Title: fklB-I (Peptidyl-prolyl cis-trans isomerase), Pseudomonas putida

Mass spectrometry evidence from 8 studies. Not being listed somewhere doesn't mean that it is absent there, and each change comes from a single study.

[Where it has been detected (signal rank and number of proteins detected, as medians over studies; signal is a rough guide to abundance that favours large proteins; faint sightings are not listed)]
* cultured cells  no. 460 of 2100 (8 studies, middle half 430 to 600)

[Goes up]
* isoprenol vs no isoprenol, in Pseudomonas putida KT2440 strain HGL0638 cultured in M9 glucose medium: 1.5x (n=3)

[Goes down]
* CRISPRi PP_0368+PP_0812+PP_0815+PP_2136 vs control strain, in Pseudomonas putida KT2440 CRISPRi strains engineered for isoprenol production: 1.5x (n=3)
* CRISPRi PP_0813+PP_0814+PP_0815 vs control strain, in Pseudomonas putida KT2440 CRISPRi strains engineered for isoprenol production: 1.7x (n=3)